**Gpr84 (G-protein coupled receptor 84) in Mus musculus**

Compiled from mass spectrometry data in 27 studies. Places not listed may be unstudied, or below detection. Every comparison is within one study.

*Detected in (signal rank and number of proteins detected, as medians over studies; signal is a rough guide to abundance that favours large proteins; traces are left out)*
  J774A.1 cells — no. 370 of 3200 (2 studies, 140 to 600)
  cultured microglia — no. 800 of 7000 (1 study)
  J774A.1 cells (Mus musculus with Mycobacterium smegmatis) — no. 250 of 430 (1 study)
  spinal cord macrophages — no. 1500 of 8400 (1 study)
  Hoxb8-derived neutrophils — no. 1100 of 3900 (1 study)
  lung neutrophils — no. 1300 of 4200 (1 study)
  BMA3.1A7 cells — no. 2000 of 5500 (1 study)
  bone marrow-derived dendritic cells — no. 1800 of 3200 (1 study)
  bone marrow neutrophils — no. 2200 of 4100 (2 studies, 1500 to 2800)
  bone marrow-derived macrophages — no. 3300 of 7200 (2 studies, 2900 to 3600)
  RAW264.7 cells — no. 3200 of 5500 (2 studies, 3100 to 3200)
  immortalized macrophages — no. 3200 of 4900 (1 study)
  preosteoclasts — no. 3400 of 5600 (1 study)
  immortalized bone marrow-derived macrophages — no. 3400 of 5100 (1 study)
  microglia — no. 4100 of 7000 (5 studies, 2700 to 4900)
  BV-2 cells — no. 4200 of 7100 (2 studies, 2900 to 5400)
  forearm bone — no. 4300 of 6400 (1 study)

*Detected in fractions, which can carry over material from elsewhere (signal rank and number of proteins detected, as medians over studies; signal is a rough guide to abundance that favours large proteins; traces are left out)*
  J774 macrophages, light membranes — no. 300 of 3100 (1 study)
  M1 myeloid leukemia cells, cell surface — no. 220 of 800 (1 study)
  bone marrow, membranes — no. 1800 of 8500 (1 study)

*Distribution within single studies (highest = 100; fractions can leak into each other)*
  cultured microglia 100, microglia 4, BV-2 cells 1

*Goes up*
  LPS (10 ng/ml, 24 h) vs untreated — bone marrow-derived macrophages differentiated in vitro with M-CSF from C57BL/6J mice — 4.9× (n=4)
  day 4 neutrophils vs day 0 progenitors, control cells — neutrophils differentiated from mouse Hoxb8 cells for 4 days vs mouse Hoxb8 cell-derived progenitors, before differentiation — quantified only in d4 control (n=3)
  LPS (24 h) vs untreated, in wild type cells — immortalized adult-derived mouse microglial (IMG) cells — 7.4× (n=3)
  LPS (24 h) vs untreated, in Kdm5b knockout cells — immortalized adult-derived mouse microglial (IMG) cells — 5.2× (n=3)
  LPS (6 h) vs untreated — immortalised bone marrow-derived macrophages (iBMDM) from mice, control sgRNA — 2.8× (n=4)
  LPS (12 h) vs untreated — immortalised bone marrow-derived macrophages (iBMDM) from mice, control sgRNA — 3.1× (n=4)
  LPS (6 h) vs untreated — immortalized mouse macrophages (wild type) — 4.4× (n=3)
  LPS (24 h) vs untreated — immortalized mouse macrophages (wild type) — 3.2× (n=3)
  LPS (6 h) vs untreated, in MARCKS knockout cells — immortalized mouse macrophages with CRISPR MARCKS knockout — 2.8× (n=3)
  LPS (24 h) vs untreated, in MARCKS knockout cells — immortalized mouse macrophages with CRISPR MARCKS knockout — 2.7× (n=3)
  Coxiella burnetii infection vs uninfected — extracellular vesicles from J774 mouse macrophage cultures — 2.3×
  APP NL-G-F knock-in vs wild type, 6 months old — CD11b-positive microglia isolated from cerebrum of mice — 1.8× (n=3)
  APP NL-G-F knock-in vs wild type, 12 months old — CD11b-positive microglia isolated from cerebrum of mice — 1.9× (n=3)
  RANKL vs no RANKL, both with M-CSF and arginine — preosteoclasts derived from mouse bone marrow cells cultured with M-CSF — 3× (n=4)
  LPS vs untreated, in ROSA control knockout cells — RAW264.7-Dox-Cas9 mouse macrophage cells with Cas9 induced by doxycycline — 4.6× (n=3)

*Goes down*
  IL-4 (48 h) vs untreated — mouse RAW264.7 macrophage cell line — 6.5× (n=3, technical repeats)

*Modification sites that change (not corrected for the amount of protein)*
  S221 phosphorylation (Q8CIM5): pilocarpine-induced status epilepticus vs mock treatment, both 24 h after, diazepam given to both — hippocampus of adult male C57BL/6N mice — 2.1× higher (n=4)